== GPR37L1, G-protein coupled receptor 37-like 1 in Homo sapiens ==

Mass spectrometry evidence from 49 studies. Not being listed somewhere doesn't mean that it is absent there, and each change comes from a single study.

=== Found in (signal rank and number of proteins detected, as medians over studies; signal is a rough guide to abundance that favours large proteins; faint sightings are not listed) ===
  Purkinje cells; no. 270 of 3400 (1 study)
  CA1 region of hippocampus; no. 590 of 5300 (1 study)
  cerebrospinal fluid; no. 250 of 860 (15 studies, middle half 200 to 310)
  perirhinal cortex; no. 680 of 4900 (1 study)
  cerebral cortex; no. 790 of 5500 (5 studies, 600 to 2500)
  entorhinal cortex; no. 790 of 4800 (1 study)
  white matter; no. 690 of 3100 (4 studies, 560 to 3200)
  cerebellum; no. 850 of 3700 (4 studies, 390 to 1700)
  temporal cortex; no. 1000 of 4800 (2 studies, 970 to 1100)
  brainstem; no. 1000 of 4000 (1 study)
  occipital cortex; no. 1000 of 3800 (1 study)
  olfactory bulb; no. 930 of 3000 (2 studies, 480 to 1400)
  frontal cortex; no. 1200 of 4100 (3 studies, 1200 to 1700)
  urine; no. 1100 of 2400 (2 studies, 960 to 1200)
  parietal cortex; no. 1400 of 3700 (1 study)
  hippocampus; no. 1900 of 4800 (3 studies, 650 to 2600)
  dentate gyrus; no. 2000 of 4900 (1 study)
  brain; no. 2000 of 5100 (3 studies, 1800 to 3900)
  hippocampal graft (Homo sapiens with Mus musculus); no. 2500 of 7600 (1 study)
  motor cortex; no. 1800 of 3000 (1 study)
  high-grade glioma; no. 2400 of 4600 (1 study)
  prefrontal cortex; no. 3800 of 8500 (1 study)
  premotor cortex; no. 2500 of 3700 (1 study)

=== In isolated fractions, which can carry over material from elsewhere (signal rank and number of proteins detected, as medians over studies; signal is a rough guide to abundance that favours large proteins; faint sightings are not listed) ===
  cerebrospinal fluid, depleted of abundant proteins; no. 210 of 750 (1 study)
  spinal cord, synaptoneurosomes; no. 1100 of 5500 (1 study)
  angular gyrus, Sarkosyl-soluble fraction; no. 960 of 4000 (1 study)
  angular gyrus, sarkosyl-insoluble fraction; no. 1400 of 7500 (1 study)
  brain white matter, myelin; no. 1200 of 4600 (1 study)

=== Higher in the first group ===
  laser-capture microdissected dentate gyrus of human hippocampus; semantic dementia vs non-demented controls: 1.7x (n=15)
  human ReNcell neural stem cells differentiated into neurons; day 3 vs day 0 of neuronal induction, 2D culture: 2.3x (n=2)
  human ReNcell neural stem cells differentiated into neurons; day 8 vs day 0 of neuronal induction, 2D culture: 3.2x (n=2)
  human ReNcell neural stem cells differentiated into neurons; day 18 vs day 0 of neuronal induction, 2D culture: 6.1x (n=2)
  human ReNcell neural stem cells differentiated into neurons; day 3 vs day 0 of neuronal induction, 3D culture: 3.4x (n=2); this study has 2 more such comparisons

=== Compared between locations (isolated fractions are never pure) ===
  extracellular vesicles isolated by density gradient from postmortem brain tissue of individuals with Alzheimer's disease; density fraction 4 (endo-lysosomal-enriched EVs) vs fraction 1 (plasma membrane-enriched EVs): 1.6x higher (n=8)
  cortical brain tissue of healthy adult humans; isolated cerebral vessels vs bulk cortical tissue: 3.5x lower (n=4)
  laser-microdissected formalin-fixed post-mortem human brain tissue; white matter vs cortex in control brain: 1.5x higher (n=3)